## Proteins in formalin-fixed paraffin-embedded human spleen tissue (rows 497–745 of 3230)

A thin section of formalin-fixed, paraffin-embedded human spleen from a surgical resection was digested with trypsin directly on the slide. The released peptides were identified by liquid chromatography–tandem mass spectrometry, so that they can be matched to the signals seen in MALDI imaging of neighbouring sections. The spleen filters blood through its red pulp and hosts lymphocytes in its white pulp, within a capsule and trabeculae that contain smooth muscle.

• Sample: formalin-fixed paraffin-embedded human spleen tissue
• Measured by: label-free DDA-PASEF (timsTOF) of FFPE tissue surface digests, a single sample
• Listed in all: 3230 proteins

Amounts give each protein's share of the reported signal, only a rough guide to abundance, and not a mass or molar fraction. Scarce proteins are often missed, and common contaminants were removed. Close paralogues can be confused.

| Gene | Name | Share (%) |
| --- | --- | --- |
| SUMF2 | Inactive C-alpha-formylglycine-generating enzyme 2 | 0.026 |
| HOMER3 | Homer protein homolog 3 | 0.026 |
| PUF60 | Poly(U)-binding-splicing factor PUF60 | 0.026 |
| C9 | Complement component C9 | 0.026 |
| A2M | Alpha-2-macroglobulin | 0.026 |
| RAC2 | Ras-related C3 botulinum toxin substrate 2 | 0.026 |
| EHD2 | EH domain-containing protein 2 | 0.026 |
| XRN2 | 5'-3' exoribonuclease 2 | 0.026 |
| ACTR2 | Actin-related protein 2 | 0.026 |
| SLTM | SAFB-like transcription modulator | 0.026 |
| NASP | Nuclear autoantigenic sperm protein | 0.026 |
| EIF3A | Eukaryotic translation initiation factor 3 subunit A | 0.026 |
| CORO1B | Coronin-1B | 0.026 |
| YWHAB | 14-3-3 protein beta/alpha | 0.025 |
| SNRNP200 | U5 small nuclear ribonucleoprotein 200 kDa helicase | 0.025 |
| IGHA1 | Immunoglobulin heavy constant alpha 1 | 0.025 |
| SRSF10 | Serine/arginine-rich splicing factor 10 | 0.025 |
| PALM2AKAP2 | PALM2-AKAP2 fusion protein | 0.025 |
| CTNND1 | Catenin delta-1 | 0.025 |
| PTPA | Serine/threonine-protein phosphatase 2A activator | 0.025 |
| RPS2 | Small ribosomal subunit protein uS5 | 0.025 |
| DBI | Acyl-CoA-binding protein | 0.025 |
| APOE | Apolipoprotein E | 0.025 |
| CYRIB | CYFIP-related Rac1 interactor B | 0.025 |
| NUCKS1 | Nuclear ubiquitous casein and cyclin-dependent kinase substrate 1 | 0.025 |
| SAFB | Scaffold attachment factor B1 | 0.025 |
| AOC3 | Amine oxidase [copper-containing] 3 | 0.024 |
| FHOD1 | FH1/FH2 domain-containing protein 1 | 0.024 |
| SYNPO2 | Synaptopodin-2 | 0.024 |
| GNB1 | Guanine nucleotide-binding protein G(I)/G(S)/G(T) subunit beta-1 | 0.024 |
| FYB1 | FYN-binding protein 1 | 0.024 |
| LRRC47 | Leucine-rich repeat-containing protein 47 | 0.024 |
| CORO1C | Coronin-1C | 0.024 |
| TFG | Protein TFG | 0.024 |
| RPS4X | Small ribosomal subunit protein eS4, X isoform | 0.024 |
| HINT1 | Adenosine 5'-monophosphoramidase HINT1 | 0.024 |
| SRSF7 | Serine/arginine-rich splicing factor 7 | 0.024 |
| NAGK | N-acetyl-D-glucosamine kinase | 0.024 |
| LIMA1 | LIM domain and actin-binding protein 1 | 0.024 |
| EIF3C | Eukaryotic translation initiation factor 3 subunit C | 0.024 |
| RPLP0 | Large ribosomal subunit protein uL10 | 0.024 |
| PDAP1 | 28 kDa heat- and acid-stable phosphoprotein | 0.024 |
| TP53BP1 | TP53-binding protein 1 | 0.024 |
| HSPA4 | Heat shock 70 kDa protein 4 | 0.024 |
| LUC7L2 | Putative RNA-binding protein Luc7-like 2 | 0.023 |
| CCT3 | T-complex protein 1 subunit gamma | 0.023 |
| SH3BGRL | Adapter SH3BGRL | 0.023 |
| RCSD1 | CapZ-interacting protein | 0.023 |
| APOBR | Apolipoprotein B receptor | 0.023 |
| EDF1 | Endothelial differentiation-related factor 1 | 0.023 |
| LCN2 | Neutrophil gelatinase-associated lipocalin | 0.023 |
| PGM2 | Phosphopentomutase | 0.023 |
| EIF3CL | Eukaryotic translation initiation factor 3 subunit C-like protein | 0.023 |
| RAD50 | DNA repair protein RAD50 | 0.023 |
| ELN | Elastin | 0.023 |
| CHTOP | Chromatin target of PRMT1 protein | 0.023 |
| BCAP31 | B-cell receptor-associated protein 31 | 0.023 |
| LEMD2 | LEM domain-containing protein 2 | 0.023 |
| ACO2 | Aconitate hydratase, mitochondrial | 0.023 |
| CAPN1 | Calpain-1 catalytic subunit | 0.023 |
| LGALS3 | Galectin-3 | 0.023 |
| LTA4H | Leukotriene A-4 hydrolase | 0.022 |
| ARHGAP1 | Rho GTPase-activating protein 1 | 0.022 |
| CSRP2 | Cysteine and glycine-rich protein 2 | 0.022 |
| CPSF6 | Cleavage and polyadenylation specificity factor subunit 6 | 0.022 |
| DDX5 | Probable ATP-dependent RNA helicase DDX5 | 0.022 |
| HSPA9 | Stress-70 protein, mitochondrial | 0.022 |
| SART1 | U4/U6.U5 tri-snRNP-associated protein 1 | 0.022 |
| MTPN | Myotrophin | 0.022 |
| CLTA | Clathrin light chain A | 0.022 |
| UQCRFS1 | Cytochrome b-c1 complex subunit Rieske, mitochondrial | 0.022 |
| RPL22 | Large ribosomal subunit protein eL22 | 0.022 |
| AHCY | Adenosylhomocysteinase | 0.022 |
| RBM39 | RNA-binding protein 39 | 0.022 |
| PML | Protein PML | 0.022 |
| UBTF | Nucleolar transcription factor 1 | 0.022 |
| HSPE1 | 10 kDa heat shock protein, mitochondrial | 0.021 |
| PPP1R7 | Protein phosphatase 1 regulatory subunit 7 | 0.021 |
| TXNDC17 | Thioredoxin domain-containing protein 17 | 0.021 |
| HSP90AB2P | Putative heat shock protein HSP 90-beta 2 | 0.021 |
| H2BC19P | Putative histone H2B type 2-D | 0.021 |
| H2BC20P | Putative histone H2B type 2-C | 0.021 |
| NDRG2 | Protein NDRG2 | 0.021 |
| RNPS1 | RNA-binding protein with serine-rich domain 1 | 0.021 |
| FTH1 | Ferritin heavy chain | 0.021 |
| EPB41L3 | Band 4.1-like protein 3 | 0.021 |
| RPS23 | Small ribosomal subunit protein uS12 | 0.021 |
| RPS24 | Small ribosomal subunit protein eS24 | 0.021 |
| GLUD1 | Glutamate dehydrogenase 1, mitochondrial | 0.021 |
| RPL15 | Large ribosomal subunit protein eL15 | 0.021 |
| ARHGAP45 | Rho GTPase-activating protein 45 | 0.021 |
| DYNC1I2 | Cytoplasmic dynein 1 intermediate chain 2 | 0.021 |
| UBE2N | Ubiquitin-conjugating enzyme E2 N | 0.021 |
| TALDO1 | Transaldolase | 0.021 |
| SYNPO | Synaptopodin | 0.021 |
| SF3A3 | Splicing factor 3A subunit 3 | 0.021 |
| SNRNP70 | U1 small nuclear ribonucleoprotein 70 kDa | 0.021 |
| SRRM1 | Serine/arginine repetitive matrix protein 1 | 0.02 |
| NUCB1 | Nucleobindin-1 | 0.02 |
| HNRNPH1 | Heterogeneous nuclear ribonucleoprotein H | 0.02 |
| MYL9 | Myosin regulatory light polypeptide 9 | 0.02 |
| GBP1 | Guanylate-binding protein 1 | 0.02 |
| RALYL | RNA-binding Raly-like protein | 0.02 |
| EMD | Emerin | 0.02 |
| SWAP70 | Switch-associated protein 70 | 0.02 |
| NECAP2 | Adaptin ear-binding coat-associated protein 2 | 0.02 |
| EIF2S3 | Eukaryotic translation initiation factor 2 subunit 3 | 0.02 |
| LAMA5 | Laminin subunit alpha-5 | 0.02 |
| TPP1 | Tripeptidyl-peptidase 1 | 0.02 |
| SASH3 | SAM and SH3 domain-containing protein 3 | 0.02 |
| DES | Desmin | 0.02 |
| QKI | KH domain-containing RNA-binding protein QKI | 0.02 |
| ANXA7 | Annexin A7 | 0.02 |
| PCBP1 | Poly(rC)-binding protein 1 | 0.02 |
| KANK2 | KN motif and ankyrin repeat domain-containing protein 2 | 0.02 |
| COL12A1 | Collagen alpha-1(XII) chain | 0.02 |
| DDAH2 | Putative hydrolase DDAH2 | 0.02 |
| DCTN1 | Dynactin subunit 1 | 0.02 |
| PRRC2C | Protein PRRC2C | 0.02 |
| EML4 | Echinoderm microtubule-associated protein-like 4 | 0.02 |
| RPL37A | Large ribosomal subunit protein eL43 | 0.02 |
| RAD21 | Double-strand-break repair protein rad21 homolog | 0.02 |
| CCT8 | T-complex protein 1 subunit theta | 0.02 |
| ITGA1 | Integrin alpha-1 | 0.02 |
| GLOD4 | Glyoxalase domain-containing protein 4 | 0.02 |
| ACLY | ATP-citrate synthase | 0.02 |
| RPS26 | Small ribosomal subunit protein eS26 | 0.019 |
| ATP2A3 | Sarcoplasmic/endoplasmic reticulum calcium ATPase 3 | 0.019 |
| PPP1R18 | Phostensin | 0.019 |
| ABCF2 | ATP-binding cassette sub-family F member 2 | 0.019 |
| RPN1 | Dolichyl-diphosphooligosaccharide--protein glycosyltransferase subunit 1 | 0.019 |
| ABCF1 | ATP-binding cassette sub-family F member 1 | 0.019 |
| EIF2S3B | Eukaryotic translation initiation factor 2 subunit 3B | 0.019 |
| TAP1 | Antigen peptide transporter 1 | 0.019 |
| SHANK3 | SH3 and multiple ankyrin repeat domains protein 3 | 0.019 |
| LRRFIP1 | Leucine-rich repeat flightless-interacting protein 1 | 0.019 |
| ARID1B | AT-rich interactive domain-containing protein 1B | 0.019 |
| CARHSP1 | Calcium-regulated heat-stable protein 1 | 0.019 |
| PQBP1 | Polyglutamine-binding protein 1 | 0.019 |
| RPL18A | Large ribosomal subunit protein eL20 | 0.019 |
| WASF2 | Actin-binding protein WASF2 | 0.019 |
| PSMA1 | Proteasome subunit alpha type-1 | 0.019 |
| RPS26P11 | Putative ribosomal protein eS26-like | 0.019 |
| EPRS1 | Bifunctional glutamate/proline--tRNA ligase | 0.019 |
| NUDT21 | Cleavage and polyadenylation specificity factor subunit 5 | 0.019 |
| DYNC1LI1 | Cytoplasmic dynein 1 light intermediate chain 1 | 0.019 |
| RUVBL2 | RuvB-like 2 | 0.019 |
| PSPC1 | Paraspeckle component 1 | 0.019 |
| SMAP | Small acidic protein | 0.019 |
| CDC42 | Cell division control protein 42 homolog | 0.019 |
| FABP5 | Fatty acid-binding protein 5 | 0.019 |
| ARHGAP4 | Rho GTPase-activating protein 4 | 0.019 |
| ADA | Adenosine deaminase | 0.018 |
| GNB2 | Guanine nucleotide-binding protein G(I)/G(S)/G(T) subunit beta-2 | 0.018 |
| EVL | Ena/VASP-like protein | 0.018 |
| ENAH | Protein enabled homolog | 0.018 |
| H2BC1 | Histone H2B type 1-A | 0.018 |
| FNBP1 | Formin-binding protein 1 | 0.018 |
| U2AF2 | Splicing factor U2AF 65 kDa subunit | 0.018 |
| SETSIP | Protein SETSIP | 0.018 |
| KPNB1 | Importin subunit beta-1 | 0.018 |
| DCTN2 | Dynactin subunit 2 | 0.018 |
| ADH1B | All-trans-retinol dehydrogenase [NAD(+)] ADH1B | 0.018 |
| HSPA2 | Heat shock-related 70 kDa protein 2 | 0.018 |
| TOP2B | DNA topoisomerase 2-beta | 0.018 |
| PRPF8 | Pre-mRNA-processing-splicing factor 8 | 0.018 |
| RTN1 | Reticulon-1 | 0.018 |
| FLII | Protein flightless-1 homolog | 0.018 |
| SNW1 | SNW domain-containing protein 1 | 0.018 |
| GPRIN3 | G protein-regulated inducer of neurite outgrowth 3 | 0.018 |
| PPP2R1A | Serine/threonine-protein phosphatase 2A 65 kDa regulatory subunit A alpha isoform | 0.018 |
| MAPK1 | Mitogen-activated protein kinase 1 | 0.018 |
| TNS3 | Tensin-3 | 0.018 |
| PPBP | Platelet basic protein | 0.018 |
| EIF2S2 | Eukaryotic translation initiation factor 2 subunit 2 | 0.018 |
| CD2AP | CD2-associated protein | 0.017 |
| H3-7 | Histone H3-7 | 0.017 |
| RANBP3 | Ran-binding protein 3 | 0.017 |
| HDLBP | Vigilin | 0.017 |
| CCT5 | T-complex protein 1 subunit epsilon | 0.017 |
| SNRPA1 | U2 small nuclear ribonucleoprotein A' | 0.017 |
| DDX42 | ATP-dependent RNA helicase DDX42 | 0.017 |
| RPL34 | Large ribosomal subunit protein eL34 | 0.017 |
| SNX3 | Sorting nexin-3 | 0.017 |
| TUBB4A | Tubulin beta-4A chain | 0.017 |
| CSK | Tyrosine-protein kinase CSK | 0.017 |
| BPI | Bactericidal permeability-increasing protein | 0.017 |
| UBE2NL | Putative ubiquitin-conjugating enzyme E2 N-like | 0.017 |
| ARPC5 | Actin-related protein 2/3 complex subunit 5 | 0.017 |
| HPX | Hemopexin | 0.017 |
| RAB5C | Ras-related protein Rab-5C | 0.017 |
| BAX | Apoptosis regulator BAX | 0.017 |
| ANP32A | Acidic leucine-rich nuclear phosphoprotein 32 family member A | 0.017 |
| CYBB | NADPH oxidase 2 | 0.017 |
| BST2 | Bone marrow stromal antigen 2 | 0.017 |
| RPS15A | Small ribosomal subunit protein uS8 | 0.017 |
| STAB1 | Stabilin-1 | 0.017 |
| PLEK | Pleckstrin | 0.017 |
| SEPTIN1 | Septin-1 | 0.017 |
| ATP6V1E1 | V-type proton ATPase subunit E 1 | 0.017 |
| CRKL | Crk-like protein | 0.017 |
| DDX46 | Probable ATP-dependent RNA helicase DDX46 | 0.017 |
| RPL10L | Ribosomal protein uL16-like | 0.017 |
| ALDH4A1 | Delta-1-pyrroline-5-carboxylate dehydrogenase, mitochondrial | 0.016 |
| G3BP1 | Ras GTPase-activating protein-binding protein 1 | 0.016 |
| MTHFD1 | C-1-tetrahydrofolate synthase, cytoplasmic | 0.016 |
| RAVER1 | Ribonucleoprotein PTB-binding 1 | 0.016 |
| ZC3HAV1 | Zinc finger CCCH-type antiviral protein 1 | 0.016 |
| S100A8 | Protein S100-A8 | 0.016 |
| FIP1L1 | Pre-mRNA 3'-end-processing factor FIP1 | 0.016 |
| CLTCL1 | Clathrin heavy chain 2 | 0.016 |
| TPM2 | Tropomyosin beta chain | 0.016 |
| PFKL | ATP-dependent 6-phosphofructokinase, liver type | 0.016 |
| RNASE2 | Non-secretory ribonuclease | 0.016 |
| RBM8A | RNA-binding protein 8A | 0.016 |
| RPS17 | Small ribosomal subunit protein eS17 | 0.016 |
| ATG3 | Ubiquitin-like-conjugating enzyme ATG3 | 0.016 |
| VTA1 | Vacuolar protein sorting-associated protein VTA1 homolog | 0.016 |
| RPL9 | Large ribosomal subunit protein uL6 | 0.016 |
| SEC16A | Protein transport protein Sec16A | 0.016 |
| PACSIN2 | Protein kinase C and casein kinase substrate in neurons protein 2 | 0.016 |
| CIRBP | Cold-inducible RNA-binding protein | 0.016 |
| OSTF1 | Osteoclast-stimulating factor 1 | 0.016 |
| RPS20 | Small ribosomal subunit protein uS10 | 0.016 |
| MAP1S | Microtubule-associated protein 1S | 0.016 |
| CHD4 | Chromodomain-helicase-DNA-binding protein 4 | 0.016 |
| CPSF7 | Cleavage and polyadenylation specificity factor subunit 7 | 0.016 |
| EIF4A3 | Eukaryotic initiation factor 4A-III | 0.016 |
| AP1B1 | AP-1 complex subunit beta-1 | 0.016 |
| INF2 | Inverted formin-2 | 0.016 |
| RACK1 | Small ribosomal subunit protein RACK1 | 0.016 |
| RAB11A | Ras-related protein Rab-11A | 0.016 |
| CEACAM6 | Cell adhesion molecule CEACAM6 | 0.016 |
| MPRIP | Myosin phosphatase Rho-interacting protein | 0.016 |
| KRT18 | Keratin, type I cytoskeletal 18 | 0.016 |
| LAMP1 | Lysosome-associated membrane glycoprotein 1 | 0.016 |
| PICALM | Phosphatidylinositol-binding clathrin assembly protein | 0.016 |
| EFHD2 | EF-hand domain-containing protein D2 | 0.016 |
| GNB4 | Guanine nucleotide-binding protein subunit beta-4 | 0.016 |
| ITGAM | Integrin alpha-M | 0.016 |
| ARHGAP25 | Rho GTPase-activating protein 25 | 0.016 |
| HLA-A | HLA class I histocompatibility antigen, A alpha chain | 0.016 |
| CALU | Calumenin | 0.016 |
| FMNL1 | Formin-like protein 1 | 0.015 |
| SLC2A1 | Solute carrier family 2, facilitated glucose transporter member 1 | 0.015 |
| PDCD4 | Programmed cell death protein 4 | 0.015 |
| MYO6 | Unconventional myosin-VI | 0.015 |
| EIF4B | Eukaryotic translation initiation factor 4B | 0.015 |
| FUBP3 | Far upstream element-binding protein 3 | 0.015 |